Rsf1 – Remodeling and spacing factor 1 in Rattus norvegicus

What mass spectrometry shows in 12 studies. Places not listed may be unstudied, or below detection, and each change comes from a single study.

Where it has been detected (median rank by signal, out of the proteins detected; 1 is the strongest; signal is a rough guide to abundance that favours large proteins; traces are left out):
• heart primordium	rank 1300 of 7200 (1 study)
• neurointermediate lobe of pituitary	rank 1900 of 7400 (2 studies, 1700 to 2200)
• primitive heart tube	rank 1900 of 7100 (1 study)
• INS-1 cells	rank 1900 of 5000 (1 study)
• R28 cells	rank 2200 of 4200 (1 study)
• cerebellum molecular layer	rank 2900 of 5100 (1 study)
• cerebellar white matter	rank 3000 of 4900 (1 study)
• atrial cardiomyocytes	rank 3000 of 4400 (1 study)
• cardiomyocytes	rank 3400 of 5500 (1 study)
• INS-1E cells	rank 5900 of 10000 (1 study)
• bone marrow mesenchymal stromal cells	rank 5000 of 7300 (1 study)

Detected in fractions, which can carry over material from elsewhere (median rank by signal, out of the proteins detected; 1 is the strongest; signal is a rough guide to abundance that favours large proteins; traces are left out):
• INS-1E cells, nucleus	rank 2200 of 9300 (1 study)

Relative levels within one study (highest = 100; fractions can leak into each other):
• fractions of INS-1E cells: nucleus 100, membranes 20, whole 14, cytoplasm 4

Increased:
• lung tissue of rats | 3 h after oleic acid vs before treatment | 3.5× (n=3)
• lung tissue of rats | 6 h after oleic acid vs before treatment | 2.3× (n=3)

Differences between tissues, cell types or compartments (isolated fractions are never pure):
• Rattus norvegicus INS-1E cells | nucleus vs total lysate | 6.6× higher (n=3)

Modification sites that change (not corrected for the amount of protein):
• S1230 and/or S1232 and/or S1235 phosphorylation (D3ZGQ8): differentiated rat L6 myotubes | heat stress vs untreated | 7.3× lower (n=4)
• S522 phosphorylation (D3ZGQ8): differentiated rat L6 myotubes | hyperosmotic stress vs untreated | 3.7× higher (n=3)